## Saccharomyces cerevisiae YVH1 (Tyrosine-protein phosphatase YVH1) [Q02256]

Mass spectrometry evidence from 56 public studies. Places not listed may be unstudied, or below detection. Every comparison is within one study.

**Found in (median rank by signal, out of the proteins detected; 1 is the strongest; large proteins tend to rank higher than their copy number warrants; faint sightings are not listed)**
cultured cells | no. 1500 of 3400 (51 studies, middle half 1300 to 1800)

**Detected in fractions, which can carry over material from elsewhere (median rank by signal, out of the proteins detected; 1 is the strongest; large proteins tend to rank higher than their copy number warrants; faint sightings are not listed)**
cultured cells, 78,000 g pellet | no. 500 of 2800 (1 study)
cultured cells, ribosomes | no. 420 of 1900 (1 study)
cultured cells, insoluble fraction | no. 820 of 3200 (1 study)
cultured cells, crude membranes | no. 870 of 3500 (1 study)
cultured cells, chromatin | no. 1100 of 4000 (1 study)

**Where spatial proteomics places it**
cytosol | yeast cells

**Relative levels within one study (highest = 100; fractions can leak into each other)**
fractions of cultured cells: crude membranes 100, whole 60, carbonate-washed membranes 33, ER membranes, Rtn1 immunoisolation 18
fractions of cultured cells: 78,000 g pellet 100, cytosol 53, 24,000 g pellet 35, 1,000 g pellet 25, down to 6,000 g pellet 19

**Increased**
Zeocin vs untreated, in wild-type cells, in chromatin fraction of alpha-factor G1-arrested Saccharomyces cerevisiae cells: 1.3x (n=3)
2 h recovery vs YPE growth, wild type, in Saccharomyces cerevisiae cells: 1.5x (n=3)

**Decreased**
tunicamycin (4 h) vs untreated, in wild-type Saccharomyces cerevisiae cells grown in SCD medium: 2x (n=4)
tunicamycin (4 h) vs untreated, in rpn4 deletion cells, in wild-type Saccharomyces cerevisiae cells grown in SCD medium: 1.8x (n=4)
42 °C for 30 min vs 25 °C, in soluble fraction of Saccharomyces cerevisiae cultures: 4.4x (n=6)
46 °C for 10 min vs 25 °C, in soluble fraction of Saccharomyces cerevisiae cultures: quantified only in 25 °C (n=3)
42 °C for 60 min vs 25 °C, Hsf1-depleted Msn2/4-deleted cells, in Saccharomyces cerevisiae cells: quantified only in Mutant soluble 25C (n=3)
37 °C for 60 min vs 25 °C, Hsf1-depleted Msn2/4-deleted cells, in Saccharomyces cerevisiae cells: 3.9x (n=3)
2 ug/ml tunicamycin (3 h) vs untreated, in whole-cell homogenate of Saccharomyces cerevisiae (strain SSY122) cells grown in SCD medium: 1.7x (n=3)
ethanol vs glucose as carbon source, wild type, in Saccharomyces cerevisiae cells: 1.7x (n=4)

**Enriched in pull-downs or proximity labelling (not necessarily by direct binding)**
His-Hsc82 pull-down vs untagged strain pull-down, in cobalt-affinity pull-downs from UV-irradiated Saccharomyces cerevisiae W303 cells: quantified only in His-Hsc82 WT (n=3)

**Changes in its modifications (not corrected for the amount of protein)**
S212 phosphorylation (Q02256): nitrogen starvation vs exponential growth, wild type, in Saccharomyces cerevisiae wild-type cells grown in synthetic dextrose complete medium: 2x higher (n=6)
S212 phosphorylation (Q02256): starvation vs exponential growth, in Saccharomyces cerevisiae BY4741 cells: 9.6x higher (n=2)